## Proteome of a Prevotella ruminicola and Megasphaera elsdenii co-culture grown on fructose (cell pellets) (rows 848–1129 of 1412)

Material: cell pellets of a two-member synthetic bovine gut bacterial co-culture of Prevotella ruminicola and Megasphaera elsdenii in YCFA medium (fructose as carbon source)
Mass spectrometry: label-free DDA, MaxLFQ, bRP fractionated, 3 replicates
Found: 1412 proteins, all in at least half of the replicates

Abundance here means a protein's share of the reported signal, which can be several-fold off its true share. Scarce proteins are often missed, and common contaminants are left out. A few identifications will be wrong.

| rank | id | name | matched species | abundance (ppm) | found in |
| --- | --- | --- | --- | --- | --- |
| 848 | WP_013065337.1 | TolC family protein |  | 150 | 3/3 |
| 849 | AVO74539.1 | PTS-dependent dihydroxyacetone kinase phosphotransferase subunit DhaM | Megasphaera elsdenii | 150 | 3/3 |
| 850 | WP_013064300.1 | RagB/SusD family nutrient uptake outer membrane protein | Prevotella ruminicola | 150 | 3/3 |
| 851 | AVO74785.1 | UDP-N-acetylmuramoyl-tripeptide--D-alanyl-D-alanine ligase | Megasphaera elsdenii | 150 | 3/3 |
| 852 | WP_041386238.1 | TonB-dependent receptor | Prevotella ruminicola | 150 | 3/3 |
| 853 | WP_013063907.1 | NAD(P)/FAD-dependent oxidoreductase | Prevotella ruminicola | 150 | 3/3 |
| 854 | CCC74295.1 | peptide chain release factor 2 | Megasphaera elsdenii | 150 | 3/3 |
| 855 | AVO74855.1 | flavodoxin | Megasphaera elsdenii | 150 | 3/3 |
| 856 | AVO75192.1 | ATP synthase F1 subunit delta | Megasphaera elsdenii | 150 | 3/3 |
| 857 | AVO73832.1 | bifunctional 3,4-dihydroxy-2-butanone-4-phosphate synthase/GTP cyclohydrolase II | Megasphaera elsdenii | 140 | 3/3 |
| 858 | WP_013064305.1 | RagB/SusD family nutrient uptake outer membrane protein | Prevotella ruminicola | 140 | 3/3 |
| 859 | WP_013063896.1 | LemA family protein | Prevotella ruminicola | 140 | 3/3 |
| 860 | WP_013065532.1 | signal recognition particle protein |  | 140 | 3/3 |
| 861 | WP_013065436.1 | aspartate carbamoyltransferase regulatory subunit |  | 140 | 3/3 |
| 862 | WP_013065478.1 | saccharopine dehydrogenase family protein |  | 140 | 3/3 |
| 863 | WP_013065004.1 | gluconate 5-dehydrogenase |  | 140 | 3/3 |
| 864 | AVO75529.1 | class I SAM-dependent rRNA methyltransferase | Megasphaera elsdenii | 140 | 3/3 |
| 865 | WP_013065133.1 | translation initiation factor IF-2 | Prevotella ruminicola | 140 | 3/3 |
| 866 | AVO74250.1 | serine/threonine protein phosphatase | Megasphaera elsdenii | 140 | 3/3 |
| 867 | WP_041385468.1 | ATP-dependent Clp endopeptidase proteolytic subunit ClpP | Prevotella ruminicola | 140 | 3/3 |
| 868 | AVO74211.1 | hydroxyacid dehydrogenase | Megasphaera elsdenii | 140 | 3/3 |
| 869 | WP_013065606.1 | D-alanine--D-alanine ligase | Prevotella ruminicola | 140 | 3/3 |
| 870 | AVO73671.1 | class I SAM-dependent methyltransferase | Megasphaera elsdenii | 140 | 2/3 |
| 871 | AVO74629.1 | MogA/MoaB family molybdenum cofactor biosynthesis protein | Megasphaera elsdenii | 140 | 2/3 |
| 872 | AVO74957.1 | thioether cross-link-forming SCIFF peptide maturase | Megasphaera elsdenii | 140 | 2/3 |
| 873 | WP_013064261.1 | GNAT family N-acetyltransferase |  | 140 | 2/3 |
| 874 | AVO73553.1 | ornithine carbamoyltransferase | Megasphaera elsdenii | 140 | 2/3 |
| 875 | WP_013063298.1 | orotidine-5'-phosphate decarboxylase |  | 140 | 2/3 |
| 876 | AVO75257.1 | hypothetical protein C6362_10060 | Megasphaera elsdenii | 140 | 3/3 |
| 877 | AVO75592.1 | peptidase M48 Ste24p | Megasphaera elsdenii | 140 | 3/3 |
| 878 | WP_013064328.1 | hypothetical protein | Prevotella ruminicola | 140 | 3/3 |
| 879 | WP_013064665.1 | rod shape-determining protein |  | 140 | 3/3 |
| 880 | AVO74459.1 | capsular biosynthesis protein | Megasphaera elsdenii | 140 | 3/3 |
| 881 | WP_041385674.1 | carbamoyl-phosphate synthase (glutamine-hydrolyzing) large subunit | Prevotella ruminicola | 140 | 3/3 |
| 882 | AVO73927.1 | Appr-1-p processing protein | Megasphaera elsdenii | 140 | 3/3 |
| 883 | WP_143040133.1 | RagB/SusD family nutrient uptake outer membrane protein | Prevotella ruminicola | 140 | 2/3 |
| 884 | AVO74278.1 | molybdenum cofactor biosynthesis protein | Megasphaera elsdenii | 140 | 2/3 |
| 885 | WP_014015054.1 | HAD family hydrolase | Megasphaera elsdenii | 140 | 3/3 |
| 886 | WP_013064279.1 | methionine adenosyltransferase |  | 140 | 3/3 |
| 887 | AVO75200.1 | 50S ribosomal protein L19 | Megasphaera elsdenii | 140 | 2/3 |
| 888 | WP_013065220.1 | glutamine--tRNA ligase/YqeY domain fusion protein |  | 140 | 2/3 |
| 889 | AVO75117.1 | glycogen/starch/alpha-glucan phosphorylase | Megasphaera elsdenii | 140 | 3/3 |
| 890 | WP_013064352.1 | DNA-binding protein | Prevotella ruminicola | 140 | 2/3 |
| 891 | WP_041385624.1 | M3 family metallopeptidase | Prevotella ruminicola | 140 | 3/3 |
| 892 | WP_091860938.1 | acyl-CoA thioesterase |  | 140 | 3/3 |
| 893 | AVO73585.1 | ribonuclease R | Megasphaera elsdenii | 140 | 3/3 |
| 894 | AVO75191.1 | ATP synthase F0 subunit B | Megasphaera elsdenii | 140 | 2/3 |
| 895 | WP_013063611.1 | CinA family protein |  | 140 | 3/3 |
| 896 | AVO73683.1 | CBS domain-containing protein | Megasphaera elsdenii | 140 | 3/3 |
| 897 | AVO75067.1 | phosphopentomutase | Megasphaera elsdenii | 130 | 3/3 |
| 898 | AVO75106.1 | peptidase S58 family protein | Megasphaera elsdenii | 130 | 3/3 |
| 899 | WP_013063951.1 | hypothetical protein | Prevotella ruminicola | 130 | 3/3 |
| 900 | WP_013065686.1 | aspartate-semialdehyde dehydrogenase |  | 130 | 2/3 |
| 901 | WP_013064879.1 | 2-C-methyl-D-erythritol 2,4-cyclodiphosphate synthase | Prevotella ruminicola | 130 | 2/3 |
| 902 | AVO75378.1 | transcriptional repressor LexA | Megasphaera elsdenii | 130 | 3/3 |
| 903 | AVO74412.1 | DNA-directed RNA polymerase subunit beta | Megasphaera elsdenii | 130 | 3/3 |
| 904 | AVO73549.1 | hypothetical protein C6362_00480 | Megasphaera elsdenii | 130 | 3/3 |
| 905 | AVO73697.1 | hypothetical protein C6362_01300 | Megasphaera elsdenii | 130 | 3/3 |
| 906 | WP_013063674.1 | DUF5110 domain-containing protein | Prevotella ruminicola | 130 | 3/3 |
| 907 | WP_013063638.1 | transcription elongation factor GreA |  | 130 | 3/3 |
| 908 | WP_013063995.1 | alpha-amylase | Prevotella ruminicola | 130 | 2/3 |
| 909 | AVO75347.1 | S-methyl-5-thioribose-1-phosphate isomerase | Megasphaera elsdenii | 130 | 3/3 |
| 910 | WP_041385510.1 | MBL fold metallo-hydrolase | Prevotella ruminicola | 130 | 3/3 |
| 911 | AVO74571.1 | 30S ribosomal protein S12 methylthiotransferase RimO | Megasphaera elsdenii | 130 | 3/3 |
| 912 | WP_013064426.1 | threonylcarbamoyl-AMP synthase | Prevotella ruminicola | 130 | 2/3 |
| 913 | WP_041386092.1 | hypothetical protein | Prevotella ruminicola | 130 | 3/3 |
| 914 | WP_014015032.1 | HAD family hydrolase | Megasphaera elsdenii | 130 | 3/3 |
| 915 | AVO75223.1 | porphobilinogen synthase | Megasphaera elsdenii | 130 | 3/3 |
| 916 | WP_013064693.1 | TonB-dependent receptor | Prevotella ruminicola | 130 | 3/3 |
| 917 | AVO74795.1 | ADP-glyceromanno-heptose 6-epimerase | Megasphaera elsdenii | 130 | 3/3 |
| 918 | WP_013064201.1 | polyprenyl synthetase family protein | Prevotella ruminicola | 130 | 2/3 |
| 919 | AVO73559.1 | PLP-dependent aminotransferase family protein | Megasphaera elsdenii | 130 | 3/3 |
| 920 | WP_080517203.1 | SusF/SusE family outer membrane protein | Prevotella ruminicola | 130 | 3/3 |
| 921 | WP_013064641.1 | hypothetical protein | Prevotella ruminicola | 130 | 2/3 |
| 922 | WP_036908833.1 | rhamnulose-1-phosphate aldolase |  | 130 | 3/3 |
| 923 | AVO73875.1 | RNA-binding protein | Megasphaera elsdenii | 130 | 3/3 |
| 924 | WP_013064742.1 | 50S ribosomal protein L6 |  | 130 | 3/3 |
| 925 | AVO74535.1 | RluA family pseudouridine synthase | Megasphaera elsdenii | 130 | 2/3 |
| 926 | AVO74040.1 | N-acetylglucosamine-6-phosphate deacetylase | Megasphaera elsdenii | 130 | 3/3 |
| 927 | AVO75299.1 | hypothetical protein C6362_10285 | Megasphaera elsdenii | 130 | 2/3 |
| 928 | WP_033150909.1 | hypothetical protein |  | 130 | 3/3 |
| 929 | WP_013064590.1 | Fe-S cluster assembly ATPase SufC |  | 130 | 3/3 |
| 930 | WP_013063268.1 | glycine dehydrogenase subunit 2 | Prevotella ruminicola | 130 | 2/3 |
| 931 | WP_013065295.1 | OmpH family outer membrane protein | Prevotella ruminicola | 130 | 3/3 |
| 932 | AVO74401.1 | cupin domain-containing protein | Megasphaera elsdenii | 130 | 2/3 |
| 933 | WP_013064675.1 | DUF4842 domain-containing protein | Prevotella ruminicola | 120 | 3/3 |
| 934 | WP_013065205.1 | NADPH-dependent 7-cyano-7-deazaguanine reductase QueF | Prevotella ruminicola | 120 | 2/3 |
| 935 | AVO74956.1 | six-cysteine peptide SCIFF | Megasphaera elsdenii | 120 | 3/3 |
| 936 | AVO73823.1 | tRNA dihydrouridine synthase DusB | Megasphaera elsdenii | 120 | 3/3 |
| 937 | AVO74025.1 | AMP-binding protein | Megasphaera elsdenii | 120 | 2/3 |
| 938 | WP_013063629.1 | diaminopimelate decarboxylase | Prevotella ruminicola | 120 | 2/3 |
| 939 | WP_013065465.1 | ribonuclease Y |  | 120 | 2/3 |
| 940 | AVO73932.1 | nickel-dependent lactate racemase | Megasphaera elsdenii | 120 | 3/3 |
| 941 | WP_013064960.1 | serine protease | Prevotella ruminicola | 120 | 3/3 |
| 942 | AVO74804.1 | phenylalanine--tRNA ligase subunit beta | Megasphaera elsdenii | 120 | 3/3 |
| 943 | AVO73616.1 | DNA helicase UvrB | Megasphaera elsdenii | 120 | 2/3 |
| 944 | AVO73785.1 | acyl-ACP--UDP-N-acetylglucosamine O-acyltransferase | Megasphaera elsdenii | 120 | 3/3 |
| 945 | WP_013063161.1 | tRNA (guanosine(37)-N1)-methyltransferase TrmD |  | 120 | 2/3 |
| 946 | AVO73779.1 | 3-deoxy-manno-octulosonate cytidylyltransferase | Megasphaera elsdenii | 120 | 3/3 |
| 947 | AVO75123.1 | cysteine desulfurase | Megasphaera elsdenii | 120 | 2/3 |
| 948 | WP_049769120.1 | alpha/beta hydrolase |  | 120 | 3/3 |
| 949 | WP_013065614.1 | peptide-methionine (S)-S-oxide reductase MsrA | Prevotella ruminicola | 120 | 3/3 |
| 950 | WP_143010912.1 | hypothetical protein |  | 120 | 3/3 |
| 951 | WP_013065317.1 | bifunctional methylenetetrahydrofolate dehydrogenase/methenyltetrahydrofolate cyclohydrolase FolD | Prevotella ruminicola | 120 | 3/3 |
| 952 | AVO74458.1 | chain-length determining protein | Megasphaera elsdenii | 120 | 3/3 |
| 953 | AVO75015.1 | preprotein translocase subunit SecA | Megasphaera elsdenii | 120 | 2/3 |
| 954 | CS4B02G069300.1 |  |  | 120 | 3/3 |
| 955 | AVO74527.1 | glutamine--fructose-6-phosphate transaminase (isomerizing) | Megasphaera elsdenii | 120 | 3/3 |
| 956 | WP_013065237.1 | RagB/SusD family nutrient uptake outer membrane protein | Prevotella ruminicola | 120 | 3/3 |
| 957 | WP_013063388.1 | glycoside hydrolase family 43 protein |  | 120 | 3/3 |
| 958 | WP_041386218.1 | polyketide cyclase | Prevotella ruminicola | 120 | 3/3 |
| 959 | WP_041386412.1 | TonB-dependent receptor | Prevotella ruminicola | 120 | 3/3 |
| 960 | AVO74160.1 | hypothetical protein C6362_03970 | Megasphaera elsdenii | 120 | 3/3 |
| 961 | WP_013064385.1 | 50S ribosomal protein L20 |  | 120 | 3/3 |
| 962 | WP_013065731.1 | adenylosuccinate synthase | Prevotella ruminicola | 120 | 3/3 |
| 963 | WP_013064510.1 | redox-regulated ATPase YchF |  | 120 | 3/3 |
| 964 | WP_013065329.1 | hypothetical protein | Prevotella ruminicola | 110 | 3/3 |
| 965 | WP_013064349.1 | RagB/SusD family nutrient uptake outer membrane protein | Prevotella ruminicola | 110 | 2/3 |
| 966 | AVO73945.1 | glutathione peroxidase | Megasphaera elsdenii | 110 | 3/3 |
| 967 | AVO73700.1 | M20 family peptidase | Megasphaera elsdenii | 110 | 2/3 |
| 968 | WP_143040081.1 | TolC family protein | Prevotella ruminicola | 110 | 3/3 |
| 969 | WP_143010881.1 | hypothetical protein |  | 110 | 3/3 |
| 970 | WP_013063683.1 | flavodoxin family protein |  | 110 | 3/3 |
| 971 | WP_013065560.1 | leucine--tRNA ligase |  | 110 | 2/3 |
| 972 | WP_013065567.1 | permease | Prevotella ruminicola | 110 | 3/3 |
| 973 | WP_013065675.1 | pyridoxal phosphate-dependent aminotransferase | Prevotella ruminicola | 110 | 2/3 |
| 974 | AVO73660.1 | 4Fe-4S dicluster domain-containing protein | Megasphaera elsdenii | 110 | 3/3 |
| 975 | AVO74815.1 | Holliday junction resolvase RuvX | Megasphaera elsdenii | 110 | 3/3 |
| 976 | AVO74172.1 | tRNA uridine-5-carboxymethylaminomethyl(34) synthesis GTPase MnmE | Megasphaera elsdenii | 110 | 2/3 |
| 977 | AVO73729.1 | enoyl-CoA hydratase/isomerase family protein | Megasphaera elsdenii | 110 | 3/3 |
| 978 | AVO74179.1 | PTS fructose transporter subunit IIC | Megasphaera elsdenii | 110 | 2/3 |
| 979 | WP_013064631.1 | DNA gyrase subunit A | Prevotella ruminicola | 110 | 2/3 |
| 980 | AVO74139.1 | efflux RND transporter periplasmic adaptor subunit | Megasphaera elsdenii | 110 | 3/3 |
| 981 | WP_013064623.1 | (E)-4-hydroxy-3-methylbut-2-enyl-diphosphate synthase | Prevotella ruminicola | 110 | 3/3 |
| 982 | AVO75133.1 | hypothetical protein C6362_09410 | Megasphaera elsdenii | 110 | 3/3 |
| 983 | WP_080517182.1 | DUF3868 domain-containing protein | Prevotella ruminicola | 110 | 2/3 |
| 984 | AVO75175.1 | elongation factor 4 | Megasphaera elsdenii | 110 | 2/3 |
| 985 | WP_013063591.1 | NAD kinase | Prevotella ruminicola | 110 | 3/3 |
| 986 | AVO74264.1 | putative aminohydrolase SsnA | Megasphaera elsdenii | 110 | 3/3 |
| 987 | WP_013063020.1 | 7-cyano-7-deazaguanine synthase QueC |  | 110 | 3/3 |
| 988 | WP_148214888.1 | carboxylesterase family protein | Prevotella ruminicola | 110 | 2/3 |
| 989 | WP_049769224.1 | S41 family peptidase | Prevotella ruminicola | 110 | 3/3 |
| 990 | WP_014015799.1 | NAD-dependent epimerase/dehydratase family protein | Megasphaera elsdenii | 110 | 3/3 |
| 991 | AVO75307.1 | adenosylmethionine decarboxylase | Megasphaera elsdenii | 110 | 3/3 |
| 992 | AVO75346.1 | S-methyl-5'-thioadenosine phosphorylase | Megasphaera elsdenii | 110 | 3/3 |
| 993 | WP_014016112.1 | aldehyde dehydrogenase family protein | Megasphaera elsdenii | 110 | 3/3 |
| 994 | AVO74651.1 | hypothetical protein C6362_06760 | Megasphaera elsdenii | 110 | 3/3 |
| 995 | CCC74056.1 | phosphoglucomutase/phosphomannomutase family protein | Megasphaera elsdenii | 110 | 2/3 |
| 996 | AVO74599.1 | redox-sensing transcriptional repressor Rex | Megasphaera elsdenii | 110 | 2/3 |
| 997 | AVO74526.1 | phosphoglucosamine mutase | Megasphaera elsdenii | 110 | 3/3 |
| 998 | WP_013065233.1 | 50S ribosomal protein L19 |  | 110 | 3/3 |
| 999 | AVO74354.1 | DUF871 domain-containing protein | Megasphaera elsdenii | 110 | 3/3 |
| 1000 | WP_013064172.1 | mannonate dehydratase |  | 110 | 2/3 |
| 1001 | WP_013063646.1 | peptide chain release factor 2 |  | 100 | 3/3 |
| 1002 | WP_143040051.1 | DUF4842 domain-containing protein | Prevotella ruminicola | 100 | 3/3 |
| 1003 | WP_013063211.1 | aldo/keto reductase |  | 100 | 3/3 |
| 1004 | WP_148214881.1 | family 78 glycoside hydrolase catalytic domain | Prevotella ruminicola | 100 | 3/3 |
| 1005 | AVO75522.1 | rod shape-determining protein MreC | Megasphaera elsdenii | 100 | 2/3 |
| 1006 | AVO74831.1 | UPF0365 family protein | Megasphaera elsdenii | 100 | 2/3 |
| 1007 | WP_013064325.1 | response regulator transcription factor |  | 100 | 3/3 |
| 1008 | WP_013065089.1 | family 20 glycosylhydrolase | Prevotella ruminicola | 100 | 3/3 |
| 1009 | AVO73824.1 | type III pantothenate kinase | Megasphaera elsdenii | 100 | 2/3 |
| 1010 | WP_013063906.1 | beta-glucosidase | Prevotella ruminicola | 100 | 3/3 |
| 1011 | WP_013065512.1 | L-ribulose-5-phosphate 4-epimerase |  | 100 | 3/3 |
| 1012 | AVO74787.1 | UDP-N-acetylmuramoyl-L-alanine--D-glutamate ligase | Megasphaera elsdenii | 100 | 3/3 |
| 1013 | WP_041386771.1 | S9 family peptidase | Prevotella ruminicola | 100 | 2/3 |
| 1014 | WP_013063335.1 | RagB/SusD family nutrient uptake outer membrane protein | Prevotella ruminicola | 100 | 3/3 |
| 1015 | WP_013065569.1 | glyceraldehyde 3-phosphate reductase | Prevotella ruminicola | 100 | 3/3 |
| 1016 | AVO74965.1 | hypothetical protein C6362_08510 | Megasphaera elsdenii | 100 | 3/3 |
| 1017 | WP_013065397.1 | cysteine--tRNA ligase | Prevotella ruminicola | 100 | 3/3 |
| 1018 | AVO73982.1 | glutamate synthase large subunit | Megasphaera elsdenii | 100 | 3/3 |
| 1019 | WP_013065330.1 | winged helix-turn-helix transcriptional regulator |  | 100 | 3/3 |
| 1020 | AVO75023.1 |  | Megasphaera elsdenii | 100 | 3/3 |
| 1021 | WP_013064788.1 | phosphoribosylaminoimidazolesuccinocarboxamide synthase |  | 100 | 3/3 |
| 1022 | WP_028908504.1 | biotin/lipoyl-binding protein |  | 100 | 2/3 |
| 1023 | AVO73933.1 | cupin domain-containing protein | Megasphaera elsdenii | 100 | 3/3 |
| 1024 | WP_013063246.1 | VWA domain-containing protein | Prevotella ruminicola | 100 | 2/3 |
| 1025 | AVO74158.1 | acetolactate decarboxylase | Megasphaera elsdenii | 100 | 3/3 |
| 1026 | WP_013065617.1 | peptidase T | Prevotella ruminicola | 100 | 2/3 |
| 1027 | AVO75267.1 | PHP domain-containing protein | Megasphaera elsdenii | 100 | 3/3 |
| 1028 | WP_013065484.1 | glutaredoxin |  | 100 | 3/3 |
| 1029 | WP_033149828.1 | Hsp20/alpha crystallin family protein |  | 99 | 2/3 |
| 1030 | WP_013064267.1 | TonB-dependent receptor | Prevotella ruminicola | 99 | 3/3 |
| 1031 | WP_013064884.1 | asparagine--tRNA ligase |  | 99 | 2/3 |
| 1032 | AVO74747.1 | hypothetical protein C6362_07295 | Megasphaera elsdenii | 99 | 3/3 |
| 1033 | AVO75108.1 | UTP--glucose-1-phosphate uridylyltransferase | Megasphaera elsdenii | 99 | 3/3 |
| 1034 | AVO73831.1 | FAD-binding oxidoreductase | Megasphaera elsdenii | 98 | 2/3 |
| 1035 | WP_013063082.1 | DNA topoisomerase (ATP-hydrolyzing) subunit B |  | 98 | 2/3 |
| 1036 | WP_013063028.1 | indolepyruvate oxidoreductase subunit beta |  | 98 | 2/3 |
| 1037 | WP_013065084.1 | DNA-binding protein | Prevotella ruminicola | 97 | 3/3 |
| 1038 | WP_014015669.1 | D-sedoheptulose 7-phosphate isomerase | Megasphaera elsdenii | 97 | 3/3 |
| 1039 | AVO73483.1 | UDP-N-acetylmuramate dehydrogenase | Megasphaera elsdenii | 97 | 2/3 |
| 1040 | AVO75003.1 | bifunctional ADP-dependent NAD(P)H-hydrate dehydratase/NAD(P)H-hydrate epimerase | Megasphaera elsdenii | 97 | 3/3 |
| 1041 | WP_013065475.1 | hypothetical protein | Prevotella ruminicola | 97 | 3/3 |
| 1042 | AVO73855.1 | aldehyde oxidase | Megasphaera elsdenii | 96 | 3/3 |
| 1043 | WP_013064311.1 | shikimate dehydrogenase | Prevotella ruminicola | 96 | 2/3 |
| 1044 | WP_013065457.1 | glycoside hydrolase family 92 protein | Prevotella ruminicola | 96 | 2/3 |
| 1045 | AVO74854.1 | carboxymuconolactone decarboxylase family protein | Megasphaera elsdenii | 95 | 3/3 |
| 1046 | WP_014017050.1 | multidrug efflux RND transporter permease subunit | Megasphaera elsdenii | 95 | 3/3 |
| 1047 | AVO74198.1 | sporulation protein | Megasphaera elsdenii | 95 | 3/3 |
| 1048 | AVO75375.1 | sulfite reductase subunit C | Megasphaera elsdenii | 95 | 2/3 |
| 1049 | WP_013065192.1 | succinate CoA transferase |  | 95 | 2/3 |
| 1050 | WP_013065193.1 | DNA-directed RNA polymerase subunit beta |  | 95 | 3/3 |
| 1051 | AVO73487.1 | metal-dependent hydrolase | Megasphaera elsdenii | 95 | 3/3 |
| 1052 | AVO75107.1 | UDP-galactopyranose mutase | Megasphaera elsdenii | 95 | 3/3 |
| 1053 | WP_013064580.1 | ribonuclease R |  | 94 | 2/3 |
| 1054 | WP_013062998.1 | hypoxanthine phosphoribosyltransferase |  | 94 | 2/3 |
| 1055 | WP_041386837.1 | 2-oxoacid:acceptor oxidoreductase subunit alpha | Prevotella ruminicola | 94 | 2/3 |
| 1056 | WP_013063277.1 | translational GTPase TypA | Prevotella ruminicola | 94 | 3/3 |
| 1057 | WP_013063765.1 | response regulator transcription factor | Prevotella ruminicola | 94 | 3/3 |
| 1058 | WP_013065727.1 | 3-isopropylmalate dehydrogenase |  | 93 | 2/3 |
| 1059 | WP_013064162.1 | alpha-amylase | Prevotella ruminicola | 93 | 2/3 |
| 1060 | WP_013064710.1 | M18 family aminopeptidase | Prevotella ruminicola | 93 | 3/3 |
| 1061 | AVO75591.1 | molybdate ABC transporter substrate-binding protein | Megasphaera elsdenii | 93 | 3/3 |
| 1062 | AVO75268.1 | N-acetylmuramoyl-L-alanine amidase | Megasphaera elsdenii | 93 | 3/3 |
| 1063 | WP_013064435.1 | sugar kinase |  | 93 | 2/3 |
| 1064 | AVO74885.1 | nickel-dependent lactate racemase | Megasphaera elsdenii | 93 | 3/3 |
| 1065 | WP_033150052.1 | Na(+)-translocating NADH-quinone reductase subunit A |  | 93 | 3/3 |
| 1066 | WP_013064779.1 | pyridoxal 5'-phosphate synthase glutaminase subunit PdxT | Prevotella ruminicola | 92 | 2/3 |
| 1067 | WP_013065531.1 | MoxR family ATPase |  | 92 | 2/3 |
| 1068 | CS3D02G052100.1.cds1 |  |  | 92 | 3/3 |
| 1069 | WP_041386013.1 | hypothetical protein | Prevotella ruminicola | 92 | 3/3 |
| 1070 | WP_013063775.1 | peptidase S41 | Prevotella ruminicola | 92 | 2/3 |
| 1071 | WP_074683718.1 | glycoside hydrolase family 92 protein | Prevotella ruminicola | 91 | 3/3 |
| 1072 | WP_041385886.1 | LruC domain-containing protein | Prevotella ruminicola | 91 | 3/3 |
| 1073 | AVO75224.1 | uroporphyrinogen-III C-methyltransferase | Megasphaera elsdenii | 90 | 2/3 |
| 1074 | AVO74840.1 | UTP--glucose-1-phosphate uridylyltransferase | Megasphaera elsdenii | 90 | 2/3 |
| 1075 | WP_013063527.1 | adenine phosphoribosyltransferase |  | 90 | 2/3 |
| 1076 | AVO74393.1 | 2-hydroxyacyl-CoA dehydratase | Megasphaera elsdenii | 90 | 2/3 |
| 1077 | WP_013065733.1 | lipoprotein |  | 89 | 3/3 |
| 1078 | AVO74260.1 | knotted carbamoyltransferase YgeW | Megasphaera elsdenii | 89 | 2/3 |
| 1079 | WP_028907204.1 | 3-deoxy-8-phosphooctulonate synthase |  | 89 | 3/3 |
| 1080 | AVO75542.1 | tRNA (adenosine(37)-N6)-dimethylallyltransferase MiaA | Megasphaera elsdenii | 89 | 2/3 |
| 1081 | WP_013064503.1 | AMP-binding protein |  | 88 | 2/3 |
| 1082 | WP_013063610.1 | DUF3987 domain-containing protein | Prevotella ruminicola | 88 | 2/3 |
| 1083 | WP_143040122.1 | hypothetical protein |  | 87 | 3/3 |
| 1084 | WP_013065607.1 | glycosyl hydrolase 43 family protein | Prevotella ruminicola | 87 | 2/3 |
| 1085 | WP_013064531.1 | 4-hydroxy-tetrahydrodipicolinate reductase | Prevotella ruminicola | 86 | 2/3 |
| 1086 | WP_013063767.1 | DUF4369 domain-containing protein |  | 86 | 2/3 |
| 1087 | AVO75025.1 | glutamate 5-kinase | Megasphaera elsdenii | 86 | 3/3 |
| 1088 | AVO73929.1 | arylsulfatase | Megasphaera elsdenii | 86 | 3/3 |
| 1089 | AVO73622.1 | ferredoxin | Megasphaera elsdenii | 86 | 3/3 |
| 1090 | WP_013063642.1 | 4Fe-4S binding protein | Prevotella ruminicola | 86 | 2/3 |
| 1091 | AVO74161.1 | DNA topoisomerase (ATP-hydrolyzing) subunit B | Megasphaera elsdenii | 86 | 3/3 |
| 1092 | WP_013063141.1 | bifunctional dihydroorotate dehydrogenase B NAD binding subunit/NADPH-dependent glutamate synthase |  | 86 | 2/3 |
| 1093 | WP_013063283.1 | DUF2723 domain-containing protein | Prevotella ruminicola | 85 | 2/3 |
| 1094 | WP_028907713.1 | hypothetical protein | Prevotella ruminicola | 85 | 2/3 |
| 1095 | AVO74261.1 | YgeY family selenium metabolism-linked hydrolase | Megasphaera elsdenii | 85 | 3/3 |
| 1096 | WP_013063202.1 | imidazole glycerol phosphate synthase subunit HisF | Prevotella ruminicola | 85 | 3/3 |
| 1097 | WP_013064753.1 | TIGR00730 family Rossman fold protein |  | 85 | 2/3 |
| 1098 | AVO73791.1 | flavodoxin | Megasphaera elsdenii | 85 | 3/3 |
| 1099 | WP_041386276.1 | M13 family metallopeptidase | Prevotella ruminicola | 85 | 2/3 |
| 1100 | WP_013063720.1 | 3-deoxy-D-manno-octulosonate 8-phosphate phosphatase |  | 85 | 2/3 |
| 1101 | WP_013063810.1 | thioesterase family protein |  | 84 | 2/3 |
| 1102 | WP_013064635.1 | peptidylprolyl isomerase | Prevotella ruminicola | 84 | 3/3 |
| 1103 | WP_013065666.1 | RagB/SusD family nutrient uptake outer membrane protein |  | 84 | 2/3 |
| 1104 | AVO74196.1 | CsoR family transcriptional regulator | Megasphaera elsdenii | 84 | 3/3 |
| 1105 | AVO74574.1 | regulatory protein RecX | Megasphaera elsdenii | 83 | 3/3 |
| 1106 | WP_041386292.1 | acetyl-CoA carboxylase | Prevotella ruminicola | 83 | 3/3 |
| 1107 | AVO73766.1 | ketoacyl-ACP synthase III | Megasphaera elsdenii | 83 | 2/3 |
| 1108 | AVO74595.1 | homoserine kinase | Megasphaera elsdenii | 83 | 3/3 |
| 1109 | WP_014015813.1 | aminotransferase class III-fold pyridoxal phosphate-dependent enzyme | Megasphaera elsdenii | 82 | 3/3 |
| 1110 | AVO74150.1 | hydrolase | Megasphaera elsdenii | 82 | 2/3 |
| 1111 | WP_013064376.1 | glycoside hydrolase family 97 protein | Prevotella ruminicola | 82 | 2/3 |
| 1112 | WP_014016540.1 | extracellular solute-binding protein | Megasphaera elsdenii | 82 | 3/3 |
| 1113 | AVO74696.1 | XRE family transcriptional regulator | Megasphaera elsdenii | 81 | 2/3 |
| 1114 | WP_041386313.1 | hypothetical protein | Prevotella ruminicola | 81 | 3/3 |
| 1115 | AVO75180.1 | hypothetical protein C6362_09650 | Megasphaera elsdenii | 81 | 2/3 |
| 1116 | AVO73892.1 | hypothetical protein C6362_02410 | Megasphaera elsdenii | 81 | 2/3 |
| 1117 | AVO73726.1 | penicillin-binding protein 1A | Megasphaera elsdenii | 81 | 3/3 |
| 1118 | WP_013064233.1 | aspartate carbamoyltransferase |  | 81 | 2/3 |
| 1119 | WP_013064926.1 | isoprenyl transferase | Prevotella ruminicola | 80 | 2/3 |
| 1120 | WP_013063955.1 | SusC/RagA family TonB-linked outer membrane protein | Prevotella ruminicola | 79 | 3/3 |
| 1121 | WP_013065348.1 | NADH-quinone oxidoreductase subunit B | Prevotella ruminicola | 79 | 2/3 |
| 1122 | WP_013065706.1 | aminotransferase class III-fold pyridoxal phosphate-dependent enzyme |  | 79 | 3/3 |
| 1123 | WP_013064564.1 | DUF1573 domain-containing protein |  | 79 | 2/3 |
| 1124 | WP_013065253.1 | aminomethyl-transferring glycine dehydrogenase subunit GcvPA | Prevotella ruminicola | 79 | 2/3 |
| 1125 | WP_013063564.1 | copper homeostasis protein CutC | Prevotella ruminicola | 79 | 2/3 |
| 1126 | WP_013064619.1 | dihydropteroate synthase |  | 78 | 2/3 |
| 1127 | WP_013064042.1 | TonB-dependent receptor | Prevotella ruminicola | 78 | 2/3 |
| 1128 | AVO74900.1 | tRNA threonylcarbamoyladenosine dehydratase | Megasphaera elsdenii | 78 | 2/3 |
| 1129 | WP_013065164.1 | carboxylesterase family protein | Prevotella ruminicola | 78 | 2/3 |